**Polar metabolites in untreated Bacillus subtilis yqgC mutant**

YqgC is a small membrane protein encoded upstream of sodA, the manganese superoxide dismutase gene of Bacillus subtilis. A yqgC deletion mutant in the CU1065 background was grown in LB at 37 °C without added manganese. Polar extracts were analysed by negative-mode HILIC QTOF mass spectrometry.

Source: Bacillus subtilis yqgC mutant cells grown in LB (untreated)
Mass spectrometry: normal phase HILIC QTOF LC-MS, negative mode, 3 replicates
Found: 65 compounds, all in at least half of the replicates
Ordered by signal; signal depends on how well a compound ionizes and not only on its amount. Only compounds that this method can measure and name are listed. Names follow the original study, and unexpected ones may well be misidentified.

Glutamic acid; UMP; Succinic acid; Pyroglutamic acid; Citric acid; ADP; AMP; Lactic acid; UDP; UDP-N-acetylmuramic acid; UDP-N-acetylglucosamine; Alanine.
Hexose phosphate; Glycine; Alanyl-alanine; N-Acetyl-2,4-diaminobutanoic acid; 4-Methyl-2-oxovaleric acid; 3-Methyl-2-oxovaleric acid; Hexose; AICAR; CMP; CDP; Pantoic acid; 2,3-Dihydroxy-2-methylpentanoic acid.
2,3-Dihydroxy-3-methylvaleric acid; Glutamine; Phosphoenolpyruvic acid; GDP; UDP-hexose; Aspartate 4-semialdehyde; GMP; Sedoheptulose 7-phosphate; Glyceric acid; 3-Methyl-2-oxobutyric acid; Malic acid; 2'-Deoxyadenosine.
Propionyl adenylate; 2-Deoxyribose; Methylmalic acid; 2-Oxoglutaric acid; Pyruvic acid; Asparagine; Mannitol; Galactitol; Arabinose; 3-Deoxy-D-arabino-heptulosonate 7-phosphate; Methylcitric acid; Homocitric acid.
Succinic semialdehyde; Xanthine; 6-Phosphoglucono-1,5-lactone; Adenosine; Deoxyguanosine; Glutamylcysteine; Methylmaleic acid; Phenylpyruvic acid; Hexose bisphosphate; IMP; Galactonic acid; cis-Aconitic acid.
2-Acetolactic acid; 4-Hydroxyglutamic acid; Isopropylmalic acid; Homocysteine; 4-Acetamidobutanal.

Glutamate, UMP, succinate and pyroglutamate lead the list, with adenine nucleotides and cell-wall precursors close behind.